**High-fat versus low-fat control diet: plasma lipids of rats after a meal (negative ion mode)**

Rats were kept on either a high-fat diet or a low-fat control diet and plasma was collected by cardiac puncture after a single meal. Lipids were analysed by reversed-phase LC-MS in negative ion mode. Stearoyl-CoA desaturase produces monounsaturated fatty acids such as palmitoleic acid, and omega-3 fatty acids such as eicosapentaenoic acid come largely from the diet.

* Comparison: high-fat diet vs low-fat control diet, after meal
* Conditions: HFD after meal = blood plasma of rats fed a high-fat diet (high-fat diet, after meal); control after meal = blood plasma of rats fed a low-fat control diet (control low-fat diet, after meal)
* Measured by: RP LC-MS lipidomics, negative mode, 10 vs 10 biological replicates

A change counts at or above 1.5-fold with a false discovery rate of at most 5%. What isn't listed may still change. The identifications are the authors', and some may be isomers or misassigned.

Of 234 compounds tested, 31 were higher and 39 lower in “HFD after meal” than in “control after meal”.

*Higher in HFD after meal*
Metabolite	Fold
PI 36:1	5.6×
PS 16:0_22:4	4.1×
PE O-16:1_22:3	4×
PE O-40:4	3.9×
PE O-40:6	3×
FA 20:2	2.9×
LPE 18:2	2.6×
PE P-36:1 or PE O-36:2	2.5×
Cer 40:0;O3	2.3×
Cer 36:1;O2	2.3×
PE O-40:5	2.3×
PG 36:2	2.2×
FA 18:1	2.1×
Cer 18:1;O2/18:0	2.1×
Linoleic acid	2×
FA 20:1	1.9×
Cer 18:1;O2/20:0	1.9×
PE 36:3	1.9×
FA 18:2	1.9×
PE P-18:0_18:2	1.9×
PC 40:4	1.7×
Cer 42:0;O3	1.7×
PE 36:2	1.7×
Cer 38:1;O2	1.6×
PC 34:0	1.6×
PE P-38:4 or PE O-38:5	1.6×
SM 36:1;O2	1.6×
PC 18:0_16:0	1.6×
LPE 20:4	1.6×
LNAPE 20:4	1.6×
PI 34:1	1.5×

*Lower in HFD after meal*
Metabolite	Fold
PC 18:2_20:5	14×
PC 36:6	13×
Cer 18:2;O2/24:0	5.6×
PC 40:7	5.3×
LPC 16:1	4.3×
PC 34:4	3.8×
PC 36:5	3.7×
GlcCer 18:1;O2/24:1	3.6×
PC 32:1	3×
PC O-40:7	2.7×
PI 40:6	2.5×
Cer 18:1;O2/22:1	2.4×
PI 18:1_22:4	2.3×
Cer 18:1;O2/24:1	2.3×
Cer 40:2;O2	2.3×
PC 32:2	2.2×
SM 40:3;O2	2.2×
PI 18:0_22:5	2.1×
PC 34:3	2.1×
GlcCer 18:1;O2/22:0	2.1×
Eicosapentaenoic acid	2×
PC 38:5	2×
PC P-38:5 or PC O-38:6	2×
Cer 42:3;O2	1.9×
GlcCer 42:1;O2	1.8×
SM 39:2;O2	1.8×
SM 40:2;O2	1.8×
Cer 42:2;O2	1.7×
LPC O-16:0	1.7×
GlcCer 41:1;O2	1.7×
LPC 18:1	1.7×
SM 42:2;2O	1.7×
PE O-40:8	1.6×
LPC 20:3	1.6×
PC 16:0_18:3	1.6×
SM 20:0;O2/22:3	1.6×
SM 34:2;O3	1.6×
SM 42:3;O2	1.5×
PE 38:6	1.5×

The largest decreases are omega-3-containing phosphatidylcholines (PC 18:2_20:5, PC 36:6, PC 36:5, PC 40:7), together with 16:1-containing species such as LPC 16:1 and PC 32:1; free eicosapentaenoic acid is also lower. This is in line with reduced desaturase activity and omega-3 depletion. Increases include several ether-linked PEs, ceramides and free oleic and linoleic acid. The fatty acid composition of the two diets itself contributes to these differences, and much of the pattern is already present before the meal.